## Zinc finger protein 639 (Znf639) in Mus musculus

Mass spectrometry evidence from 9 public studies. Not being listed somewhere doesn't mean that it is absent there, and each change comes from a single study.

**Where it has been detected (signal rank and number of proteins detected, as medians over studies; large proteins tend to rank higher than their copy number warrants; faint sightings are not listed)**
  colon epithelial cells  rank 4900 of 7700 (1 study)
  glomeruli  rank 6000 of 9700 (1 study)

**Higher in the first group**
  hypoxia vs normoxia, wild type [murine T cells]: 1.7x (n=4)

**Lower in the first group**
  activated vs naive [primary B cells from mouse lymph nodes]: 2.7x (n=3)
  LPS and IL-4 (24 h) vs naive [CD19+ B cells sorted from lymph nodes of adult C57BL/6 mice]: 3.1x (n=3)
  TLR9 ligand added vs none, in wild-type B cells stimulated with anti-IgM and anti-CD40 [splenic CD23+ B cells from mice, purified and stimulated in vitro]: 1.3x (n=4)
  TLR9 ligand added vs none, in Rock1 knockout B cells stimulated with anti-IgM and anti-CD40 [splenic CD23+ B cells from mice, purified and stimulated in vitro]: 1.4x (n=4)
  anti-CD40 (40 h) vs naive [B cells purified from lymph nodes of adult C57BL/6 mice]: 2.8x (n=3)
  anti-CD40 + IL-4 (40 h) vs naive [B cells purified from lymph nodes of adult C57BL/6 mice]: 7.3x (n=3)
  anti-IgM (40 h) vs naive [B cells purified from lymph nodes of adult C57BL/6 mice]: 10x (n=3)
  anti-IgM + anti-CD40 (40 h) vs naive [B cells purified from lymph nodes of adult C57BL/6 mice]: 6x (n=3); this study has 2 more such comparisons
  DSS colitis day 38 vs healthy [decellularized extracellular matrix of colon from mice]: quantified only in healthy (n=5)

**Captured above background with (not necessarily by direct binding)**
  Mta2-GFP pull-down vs untagged control pull-down, both after Mbd3 deletion [anti-GFP pull-downs from nuclear extracts of mouse E14 embryonic stem cells]: quantified only in Mta2 bait Mbd3 deleted (n=3, technical repeats)
  Mta3-FLAG pull-down vs untagged control pull-down [anti-FLAG pull-downs from nuclear extracts of mouse E14 embryonic stem cells]: quantified only in Mta3 bait (n=3, technical repeats)
  Zbtb2-FLAG pull-down vs untagged wild-type control pull-down [anti-FLAG pull-downs from nuclear lysates of mouse E14 embryonic stem cells grown in serum-LIF for 48 h]: quantified only in Zbtb2-FLAG (n=3)
  tagged Zbtb2 pull-down vs no-bait control pull-down [streptavidin pull-downs from nuclear lysates of mouse TNG-A embryonic stem cells with BirA]: quantified only in Zbtb2 bait (n=3)
  Zbtb2-AVI pull-down vs no-bait control pull-down [streptavidin pull-downs from nuclear lysates of mouse TNG-A embryonic stem cells lacking Zbtb2 and Zbtb25, with BirA]: quantified only in Zbtb2-AVI (n=3)
  Zbtb2-HAF pull-down vs no-bait control pull-down, wild-type cells [streptavidin pull-downs from nuclear lysates of mouse TNG-A embryonic stem cells with BirA]: quantified only in Zbtb2-HAF wild type (n=3)

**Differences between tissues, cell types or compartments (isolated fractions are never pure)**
  nucleus vs whole cell input [mouse neural stem cells]: 3.7x higher (n=4)